## Chlorocebus sabaeus A0A0D9RTH6 (Large ribosomal subunit protein bL19m)

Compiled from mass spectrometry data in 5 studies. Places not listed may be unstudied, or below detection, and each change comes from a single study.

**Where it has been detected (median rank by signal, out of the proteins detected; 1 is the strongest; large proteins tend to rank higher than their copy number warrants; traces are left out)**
- COS-7 cells: no. 1400 of 7900 (1 study)
- Vero E6 cells (Chlorocebus sabaeus with Severe acute respiratory syndrome coronavirus 2): no. 1400 of 4300 (4 studies, 800 to 2400)
- Vero E6 cells: no. 1600 of 5100 (2 studies, 730 to 2500)